Zfp729a, Zinc finger protein 729a, Mus musculus

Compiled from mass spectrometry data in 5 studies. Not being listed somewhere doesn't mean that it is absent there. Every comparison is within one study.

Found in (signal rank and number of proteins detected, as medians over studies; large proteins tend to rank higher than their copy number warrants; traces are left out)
CD4+ T cells  rank 3500 of 7400 (2 studies, 3100 to 3900)
embryonic cerebral cortex  rank 3500 of 5300 (1 study)
IMG microglial cells  rank 4900 of 7300 (1 study)

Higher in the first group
FOXK1 overexpression vs empty vector, both activated with CD3/CD28 for 48 h, in primary CD4+ T cells from mice transduced with a Foxk1 vector vs primary CD4+ T cells from mice transduced with an empty vector: 2-fold (n=4)

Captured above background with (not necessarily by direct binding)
HA-IKZF1 wild-type pull-down vs control cells pull-down, in anti-HA pull-downs from mouse B3 pre-B cells: 30-fold (n=3)